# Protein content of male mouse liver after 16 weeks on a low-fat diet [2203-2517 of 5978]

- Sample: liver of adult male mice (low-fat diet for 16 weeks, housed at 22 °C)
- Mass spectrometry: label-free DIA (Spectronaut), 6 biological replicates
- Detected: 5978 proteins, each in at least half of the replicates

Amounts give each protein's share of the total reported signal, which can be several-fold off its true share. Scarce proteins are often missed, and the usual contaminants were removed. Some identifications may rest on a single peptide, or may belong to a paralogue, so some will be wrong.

gene	name	abundance (ppm)	seen in
Ceacam1	Cell adhesion molecule CEACAM1	25	6/6
U2af1l4	Splicing factor U2AF 26 kDa subunit	25	6/6
Psen1	Presenilin-1	25	5/6
Ilvbl	2-hydroxyacyl-CoA lyase 2	25	6/6
Mrpl38	Large ribosomal subunit protein mL38	25	6/6
Atp13a1	Endoplasmic reticulum transmembrane helix translocase	25	6/6
Ahsa2	Activator of 90 kDa heat shock protein ATPase homolog 2	25	6/6
Usp9x	Ubiquitin carboxyl-terminal hydrolase 9X	25	6/6
Gnpda1	Glucosamine-6-phosphate deaminase 1	25	6/6
Ostf1	Osteoclast-stimulating factor 1	25	6/6
Ccar1	Cell division cycle and apoptosis regulator protein 1	25	6/6
Nmt2	Glycylpeptide N-tetradecanoyltransferase 2	24	6/6
Pgm2	Phosphopentomutase	24	6/6
Tbcel	Tubulin-specific chaperone cofactor E-like protein	24	6/6
Alcam	CD166 antigen	24	6/6
Rmdn1	Regulator of microtubule dynamics protein 1	24	6/6
Gmfb	Glia maturation factor beta	24	6/6
Srrt	Serrate RNA effector molecule homolog	24	6/6
Stim1	Stromal interaction molecule 1	24	6/6
Plpp3	Phospholipid phosphatase 3	24	6/6
Rap1b	Ras-related protein Rap-1b	24	6/6
Snrpc	U1 small nuclear ribonucleoprotein C	24	6/6
Rabep1	Rab GTPase-binding effector protein 1	24	6/6
Slc33a1	Acetyl-coenzyme A transporter 1	24	6/6
Fitm2	Acyl-coenzyme A diphosphatase FITM2	24	6/6
Acnat1	Acyl-coenzyme A amino acid N-acyltransferase 1	24	6/6
Trappc3	Trafficking protein particle complex subunit 3	24	6/6
Map2k6	Dual specificity mitogen-activated protein kinase kinase 6	24	6/6
Rbx1	E3 ubiquitin-protein ligase RBX1	24	6/6
Cd47	Leukocyte surface antigen CD47	24	6/6
Ctsa	Lysosomal protective protein	24	6/6
Eif4ebp1	Eukaryotic translation initiation factor 4E-binding protein 1	24	6/6
Gadd45gip1	Large ribosomal subunit protein mL64	24	6/6
Stat1	Signal transducer and activator of transcription 1	24	6/6
Fxn	Frataxin, mitochondrial	24	6/6
Emc10	ER membrane protein complex subunit 10	24	6/6
Gnas	Guanine nucleotide-binding protein G(s) subunit alpha isoforms short	24	6/6
Timm17b	Mitochondrial import inner membrane translocase subunit Tim17-B	24	6/6
Eif2b4	Translation initiation factor eIF2B subunit delta	24	6/6
Rtkn	Rhotekin	24	5/6
Hexb	Beta-hexosaminidase subunit beta	24	6/6
Uba2	SUMO-activating enzyme subunit 2	24	6/6
Mpdu1	Mannose-P-dolichol utilization defect 1 protein	24	6/6
Tmem97	Sigma intracellular receptor 2	24	6/6
Azgp1	Zinc-alpha-2-glycoprotein	24	6/6
Chmp1b1	Charged multivesicular body protein 1B1	24	6/6
Slc6a13	Sodium- and chloride-dependent GABA transporter 2	24	6/6
Jup	Junction plakoglobin	24	6/6
Dtx3l	E3 ubiquitin-protein ligase DTX3L	24	6/6
Golph3	Golgi phosphoprotein 3	24	6/6
Map4	Microtubule-associated protein 4	24	6/6
Mrps14	Small ribosomal subunit protein uS14m	24	6/6
Itih2	Inter-alpha-trypsin inhibitor heavy chain H2	24	6/6
Idnk	Probable gluconokinase	24	6/6
Tmpo	Lamina-associated polypeptide 2, isoforms beta/delta/epsilon/gamma	24	6/6
Acot8	Acyl-coenzyme A thioesterase 8	24	6/6
Mrpl37	Large ribosomal subunit protein mL37	24	6/6
Pex6	Peroxisomal ATPase PEX6	24	6/6
Serpinh1	Serpin H1	24	6/6
Tmem230	Transmembrane protein 230	24	6/6
Vps26b	Vacuolar protein sorting-associated protein 26B	24	6/6
Uba5	Ubiquitin-like modifier-activating enzyme 5	24	6/6
Ube2i	SUMO-conjugating enzyme UBC9	23	6/6
Pex5	Peroxisomal targeting signal 1 receptor	23	6/6
Zfp292	Zinc finger protein 292	23	6/6
Grb2	Growth factor receptor-bound protein 2	23	6/6
Prpf3	U4/U6 small nuclear ribonucleoprotein Prp3	23	6/6
Emc7	Endoplasmic reticulum membrane protein complex subunit 7	23	6/6
Kifc1	Kinesin-like protein KIFC1	23	4/6
Srsf5	Serine/arginine-rich splicing factor 5	23	6/6
Vamp8	Vesicle-associated membrane protein 8	23	6/6
Arl3	ADP-ribosylation factor-like protein 3	23	6/6
Plin3	Perilipin-3	23	6/6
Utp4	U3 small nucleolar RNA-associated protein 4 homolog	23	6/6
Micos10	MICOS complex subunit Mic10	23	6/6
Cd38	ADP-ribosyl cyclase/cyclic ADP-ribose hydrolase 1	23	6/6
Fbxo22	F-box only protein 22	23	6/6
Kdm5a	Lysine-specific demethylase 5A	23	6/6
Ssb	Lupus La protein homolog	23	6/6
Fkbp5	Peptidyl-prolyl cis-trans isomerase FKBP5	23	6/6
Abhd3	Phospholipase ABHD3	23	6/6
Dmd	Dystrophin	23	6/6
Rbm28	RNA-binding protein 28	23	6/6
Htra2	Serine protease HTRA2, mitochondrial	23	6/6
Nceh1	Neutral cholesterol ester hydrolase 1	23	6/6
Habp4	Intracellular hyaluronan-binding protein 4	23	6/6
Celf2	CUGBP Elav-like family member 2	23	6/6
Ufsp2	Ufm1-specific protease 2	23	6/6
Mrpl4	Large ribosomal subunit protein uL4m	23	6/6
Nek7	Serine/threonine-protein kinase Nek7	23	6/6
Cstf2	Cleavage stimulation factor subunit 2	23	6/6
Map1lc3b	Microtubule-associated protein 1 light chain 3 beta	23	6/6
Ighg/Ighg2a	Ig gamma-2A chain C region, A allele	23	6/6
Txndc15	Thioredoxin domain-containing protein 15	23	6/6
Lamtor1	Ragulator complex protein LAMTOR1	23	6/6
U2af2	Splicing factor U2AF 65 kDa subunit	23	6/6
Eloc	Elongin-C	23	6/6
Kif5b	Kinesin-1 heavy chain	23	6/6
Pttg1ip	Pituitary tumor-transforming gene 1 protein-interacting protein	23	6/6
Marchf5	E3 ubiquitin-protein ligase MARCHF5	23	6/6
Dcaf8	DDB1- and CUL4-associated factor 8	23	6/6
Srr	Serine racemase	23	6/6
Gpcpd1	Glycerophosphocholine phosphodiesterase GPCPD1	23	6/6
Mrrf	Ribosome-recycling factor, mitochondrial	23	6/6
Eif4e2	Eukaryotic translation initiation factor 4E type 2	23	6/6
Chpt1	Cholinephosphotransferase 1	23	6/6
Lmf2	Lipase maturation factor 2	23	6/6
Emc4	ER membrane protein complex subunit 4	23	6/6
Scamp1	Secretory carrier-associated membrane protein 1	23	6/6
Tor1aip2	Torsin-1A-interacting protein 2	23	6/6
Clpb	Mitochondrial disaggregase	23	6/6
Ap3b1	AP-3 complex subunit beta-1	23	6/6
H3c2	Histone H3.2	22	4/6
Arhgap1	Rho GTPase-activating protein 1	22	6/6
Chp1	Calcineurin B homologous protein 1	22	6/6
Nfia	Nuclear factor 1 A-type	22	6/6
Usp4	Ubiquitin carboxyl-terminal hydrolase 4	22	6/6
Myo1c	Unconventional myosin-Ic	22	6/6
Gcc1	GRIP and coiled-coil domain-containing protein 1	22	6/6
Myo6	Unconventional myosin-VI	22	6/6
Naa10	N-alpha-acetyltransferase 10	22	6/6
Btd	Biotinidase	22	6/6
Larp1	La-related protein 1	22	6/6
Snap23	Synaptosomal-associated protein 23	22	6/6
Tspan9	Tetraspanin-9	22	6/6
Tollip	Toll-interacting protein	22	6/6
Ero1b	ERO1-like protein beta	22	6/6
Lmf1	Lipase maturation factor 1	22	6/6
Napg	Gamma-soluble NSF attachment protein	22	6/6
Wfs1	Wolframin	22	6/6
F10	Coagulation factor X	22	6/6
Sun1	SUN domain-containing protein 1	22	6/6
Acot7	Cytosolic acyl coenzyme A thioester hydrolase	22	6/6
Npc1	NPC intracellular cholesterol transporter 1	22	6/6
Rab3d	Ras-related protein Rab-3D	22	6/6
Numb	Protein numb homolog	22	6/6
Pgghg	Protein-glucosylgalactosylhydroxylysine glucosidase	22	6/6
Drg1	Developmentally-regulated GTP-binding protein 1	22	6/6
Mrps16	Small ribosomal subunit protein bS16m	22	6/6
Vps36	Vacuolar protein-sorting-associated protein 36	22	6/6
Nmral1	NmrA-like family domain-containing protein 1	22	6/6
Yipf5	Protein YIPF5	22	6/6
Gltpd2	Glycolipid transfer protein domain-containing protein 2	22	6/6
Nedd4	E3 ubiquitin-protein ligase NEDD4	22	6/6
Dpagt1	UDP-N-acetylglucosamine--dolichyl-phosphate N-acetylglucosaminephosphotransferase	22	5/6
P01644	Ig kappa chain V-V region HP R16.7	22	6/6
Uros	Uroporphyrinogen-III synthase	22	6/6
Apoa5	Apolipoprotein A-V	22	6/6
Acss3	Acyl-CoA synthetase short-chain family member 3, mitochondrial	22	6/6
Fhit	Bis(5'-adenosyl)-triphosphatase	22	6/6
Ilf2	Interleukin enhancer-binding factor 2	22	6/6
Dync1i2	Cytoplasmic dynein 1 intermediate chain 2	22	6/6
Gas2	Growth arrest-specific protein 2	22	6/6
Fads1	Acyl-CoA (8-3)-desaturase	22	6/6
Ube2e3/Ube2e2	Ubiquitin-conjugating enzyme E2 E3	22	6/6
Wbp2	WW domain-binding protein 2	22	6/6
Ube2g2	Ubiquitin-conjugating enzyme E2 G2	22	6/6
Mrps26	Small ribosomal subunit protein mS26	22	6/6
Cox15	Heme A synthase COX15	22	6/6
Top1	DNA topoisomerase 1	22	6/6
Cbx1	Chromobox protein homolog 1	22	6/6
Bub3	Mitotic checkpoint protein BUB3	22	6/6
Epg5	Ectopic P granules protein 5 homolog	22	4/6
Osbp	Oxysterol-binding protein 1	21	6/6
Palmd	Palmdelphin	21	6/6
Mapre1	Microtubule-associated protein RP/EB family member 1	21	6/6
Vps4b	Vacuolar protein sorting-associated protein 4B	21	6/6
Ugt1a9	UDP-glucuronosyltransferase 1A9	21	6/6
Safb	Scaffold attachment factor B1	21	6/6
Aup1	Lipid droplet-regulating VLDL assembly factor AUP1	21	6/6
Flad1	FAD synthase	21	6/6
Msrb1	Methionine-R-sulfoxide reductase B1	21	6/6
Tsg101	Tumor susceptibility gene 101 protein	21	6/6
Hnrnpul1	Heterogeneous nuclear ribonucleoprotein U-like protein 1	21	6/6
Sel1l	Protein sel-1 homolog 1	21	6/6
Nipsnap2	Protein NipSnap homolog 2	21	6/6
Oxsr1	Serine/threonine-protein kinase OSR1	21	6/6
Api5	Apoptosis inhibitor 5	21	6/6
Tat	Tyrosine aminotransferase	21	6/6
Pdcd10	Programmed cell death protein 10	21	6/6
Gna11	Guanine nucleotide-binding protein subunit alpha-11	21	6/6
Luc7l2	Putative RNA-binding protein Luc7-like 2	21	6/6
Slc66a2	Solute carrier family 66 member 2	21	5/6
Sirt2	NAD-dependent protein deacetylase sirtuin-2	21	6/6
Etnk2	Ethanolamine kinase 2	21	6/6
Parva	Alpha-parvin	21	6/6
Q9CYS6	Uncharacterized protein C2orf72 homolog	21	6/6
Mrpl18	Large ribosomal subunit protein uL18m	21	6/6
Sorbs1	Sorbin and SH3 domain-containing protein 1	21	6/6
Hmgn5	High mobility group nucleosome-binding domain-containing protein 5	21	6/6
Yars2	Tyrosine--tRNA ligase, mitochondrial	21	6/6
Pdcd4	Programmed cell death protein 4	21	6/6
Rbp1	Retinol-binding protein 1	21	6/6
Hmgb2	High mobility group protein B2	21	6/6
Ptpn6	Tyrosine-protein phosphatase non-receptor type 6	21	6/6
Gstm5	Glutathione S-transferase Mu 5	21	6/6
Nop10	H/ACA ribonucleoprotein complex subunit 3	21	6/6
Rbks	Ribokinase	21	6/6
Ppil1	Peptidyl-prolyl cis-trans isomerase-like 1	21	6/6
Glrx	Glutaredoxin-1	21	6/6
Clmn	Calmin	21	6/6
Sirt5	NAD-dependent protein deacylase sirtuin-5, mitochondrial	21	6/6
Csrp1	Cysteine and glycine-rich protein 1	21	6/6
Tfr2	Transferrin receptor protein 2	21	6/6
Ca8	Carbonic anhydrase-related protein	21	6/6
Ap3d1	AP-3 complex subunit delta-1	21	6/6
Sgta	Small glutamine-rich tetratricopeptide repeat-containing protein alpha	21	6/6
Mpp1	55 kDa erythrocyte membrane protein	21	6/6
Sap130	Histone deacetylase complex subunit SAP130	21	6/6
Phlda1	Pleckstrin homology-like domain family A member 1	21	6/6
Serhl	Serine hydrolase-like protein	21	6/6
H2-Q10	H-2 class I histocompatibility antigen, Q10 alpha chain	21	6/6
Nt5c	5'(3')-deoxyribonucleotidase, cytosolic type	21	6/6
Pld3	5'-3' exonuclease PLD3	21	6/6
Tmlhe	Trimethyllysine dioxygenase, mitochondrial	21	6/6
Cd1d1	Antigen-presenting glycoprotein CD1d1	21	6/6
Casp8	Caspase-8	20	6/6
Aspscr1	Tether containing UBX domain for GLUT4	20	6/6
Pex14	Peroxisomal membrane protein PEX14	20	6/6
Sf3a2	Splicing factor 3A subunit 2	20	6/6
Hgs	Hepatocyte growth factor-regulated tyrosine kinase substrate	20	6/6
Fgl1	Fibrinogen-like protein 1	20	6/6
Stat3	Signal transducer and activator of transcription 3	20	6/6
Pex39	Peroxisomal biogenesis factor 39	20	6/6
Plbd1	Phospholipase B-like 1	20	6/6
Ociad2	OCIA domain-containing protein 2	20	6/6
Tpm2	Tropomyosin beta chain	20	6/6
Macf1	Microtubule-actin cross-linking factor 1, isoforms 1/2/3/4	20	6/6
Mrpl43	Large ribosomal subunit protein mL43	20	6/6
Atp6v1g1	V-type proton ATPase subunit G 1	20	6/6
Abcb8	Mitochondrial potassium channel ATP-binding subunit	20	6/6
Cast	Calpastatin	20	6/6
Dhrs7	Dehydrogenase/reductase SDR family member 7	20	6/6
Rbbp4	Histone-binding protein RBBP4	20	6/6
Rabif	Guanine nucleotide exchange factor MSS4	20	6/6
Aip	AH receptor-interacting protein	20	6/6
Ctsf	Cathepsin F	20	6/6
Ncstn	Nicastrin	20	6/6
Atp6v1c1	V-type proton ATPase subunit C 1	20	6/6
Alg2	Alpha-1,3/1,6-mannosyltransferase ALG2	20	6/6
Stat5b	Signal transducer and activator of transcription 5B	20	6/6
Ptgs1	Prostaglandin G/H synthase 1	20	6/6
Chmp4b	Charged multivesicular body protein 4b	20	6/6
Vkorc1l1	Vitamin K epoxide reductase complex subunit 1-like protein 1	20	6/6
Sumo1	Small ubiquitin-related modifier 1	20	6/6
Dag1	Dystroglycan 1	20	6/6
Thoc7	THO complex subunit 7 homolog	20	6/6
Septin10	Septin-10	20	6/6
Smu1	WD40 repeat-containing protein SMU1	20	6/6
Psmb10	Proteasome subunit beta type-10	20	6/6
Rcc2	Protein RCC2	20	6/6
Sh3bgrl2	SH3 domain-binding glutamic acid-rich-like protein 2	20	6/6
Apom	Apolipoprotein M	20	6/6
Steap3	Metalloreductase STEAP3	20	6/6
Elovl5	Very long chain fatty acid elongase 5	20	6/6
Arsb	Arylsulfatase B	20	6/6
Ube4a	Ubiquitin conjugation factor E4 A	20	6/6
Aifm2	Ferroptosis suppressor protein 1	20	6/6
Rilp	Rab-interacting lysosomal protein	20	6/6
Fmc1	Protein FMC1 homolog	20	6/6
Gstp2	Glutathione S-transferase P 2	20	6/6
Agmo	Alkylglycerol monooxygenase	20	6/6
Mrps15	Small ribosomal subunit protein uS15m	19	6/6
Ddx19a	ATP-dependent RNA helicase DDX19A	19	6/6
Trappc5	Trafficking protein particle complex subunit 5	19	6/6
Ruvbl1	RuvB-like 1	19	6/6
C5	Complement C5	19	6/6
Srp19	Signal recognition particle 19 kDa protein	19	6/6
Yes1	Tyrosine-protein kinase Yes	19	6/6
Mtfp1	Mitochondrial fission process protein 1	19	6/6
Mrps25	Small ribosomal subunit protein mS25	19	6/6
Snrpf	Small nuclear ribonucleoprotein F	19	6/6
Ube2z	Ubiquitin-conjugating enzyme E2 Z	19	6/6
Ipo7	Importin-7	19	6/6
Babam2	BRISC and BRCA1-A complex member 2	19	6/6
Ptcd3	Small ribosomal subunit protein mS39	19	6/6
Lpp	Lipoma-preferred partner homolog	19	6/6
Nhp2	H/ACA ribonucleoprotein complex subunit 2	19	6/6
Mylk	Myosin light chain kinase, smooth muscle	19	6/6
Snx12	Sorting nexin-12	19	6/6
Sepsecs	O-phosphoseryl-tRNA(Sec) selenium transferase	19	6/6
Armc10	Armadillo repeat-containing protein 10	19	6/6
Srsf4	Serine/arginine-rich splicing factor 4	19	6/6
Zmpste24	CAAX prenyl protease 1 homolog	19	6/6
Nme3	Nucleoside diphosphate kinase 3	19	6/6
Ptdss1	Phosphatidylserine synthase 1	19	6/6
Snx27	Sorting nexin-27	19	6/6
Cul2	Cullin-2	19	6/6
Rhot1	Mitochondrial Rho GTPase 1	19	6/6
Bclaf1	Bcl-2-associated transcription factor 1	19	6/6
Isoc2b	Isochorismatase domain-containing protein 2B	19	6/6
Rhog	Rho-related GTP-binding protein RhoG	19	6/6
Metap1	Methionine aminopeptidase 1	19	6/6
Acox3	Peroxisomal acyl-coenzyme A oxidase 3	19	6/6
Rpe	Ribulose-phosphate 3-epimerase	19	6/6
Cmpk2	UMP-CMP kinase 2, mitochondrial	19	6/6
Setd6	N-lysine methyltransferase SETD6	19	5/6
Ddx46	Probable ATP-dependent RNA helicase DDX46	19	6/6
Retreg3	Reticulophagy regulator 3	19	6/6
Ogfr	Opioid growth factor receptor	19	6/6
Afg3l1	Mitochondrial inner membrane m-AAA protease component AFG3L1	19	6/6
Coro7	Coronin-7	19	6/6
Srbd1	S1 RNA-binding domain-containing protein 1	19	6/6
Bin1	Myc box-dependent-interacting protein 1	19	6/6
Slc35a3	UDP-N-acetylglucosamine transporter	19	6/6
Cgn	Cingulin	19	6/6
Prmt1	Protein arginine N-methyltransferase 1	19	6/6
Serf2	Small EDRK-rich factor 2	19	6/6
Lyz2	Lysozyme C-2	19	6/6
Pex19	Peroxisomal biogenesis factor 19	19	6/6
Rbm8a	RNA-binding protein 8A	19	6/6
Mospd2	Motile sperm domain-containing protein 2	19	6/6
Ostc	Oligosaccharyltransferase complex subunit OSTC	19	6/6
Cnrip1	CB1 cannabinoid receptor-interacting protein 1	19	4/6
Pfdn5	Prefoldin subunit 5	19	6/6